Title: Transcriptional regulatory protein WalR (walR) in Staphylococcus aureus

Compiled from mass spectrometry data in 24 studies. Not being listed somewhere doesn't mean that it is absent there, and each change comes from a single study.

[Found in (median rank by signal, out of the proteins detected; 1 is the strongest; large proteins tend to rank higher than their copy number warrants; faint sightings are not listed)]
cultured cells  no. 390 of 1300 (22 studies, middle half 280 to 500)

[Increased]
Staphylococcus aureus strain BPH2760 cultured cells; pooled human serum (2 h) vs RPMI 1640 medium (2 h): 1.5x (n=6)
Staphylococcus aureus strain BPH2819 cultured cells; pooled human serum (2 h) vs RPMI 1640 medium (2 h): 1.6x (n=6)
cells of Staphylococcus aureus USA300 LAC grown in TSB; 6 h vs 3 h of growth: 1.7x (n=4)
cells of Staphylococcus aureus USA300 LAC grown in TSB; 16 h vs 3 h of growth: 2x (n=4)

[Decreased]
S. aureus Newman cultured in TSB; crizotinib (0.5x MIC, 2 h) vs untreated: 1.9x (n=3)
Staphylococcus aureus USA300 JE2 strains grown in Mueller-Hinton broth; monensin-resistant mutant 2 vs susceptible parent strain: 1.4x (n=2)